== ESX-1 secretion-associated protein EspF (espF), Mycobacterium tuberculosis [P9WJD1] ==

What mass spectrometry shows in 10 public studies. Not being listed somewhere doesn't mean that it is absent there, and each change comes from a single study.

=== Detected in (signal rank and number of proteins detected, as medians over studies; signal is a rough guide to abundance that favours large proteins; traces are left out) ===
cultured cells | rank 390 of 2100 (9 studies, middle half 140 to 490)

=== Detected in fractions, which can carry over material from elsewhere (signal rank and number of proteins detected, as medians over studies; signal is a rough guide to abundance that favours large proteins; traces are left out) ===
cultured cells, culture medium | rank 20 of 730 (1 study)

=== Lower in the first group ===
zinc-limited vs zinc-replete medium — Mycobacterium tuberculosis H37Rv cultures in Sauton's medium — 3.3x (n=3)
acid stress pH 4.5 vs pH 6.5 — culture filtrate of Mycobacterium tuberculosis clinical isolate S169 cultures — 3.2x (n=3)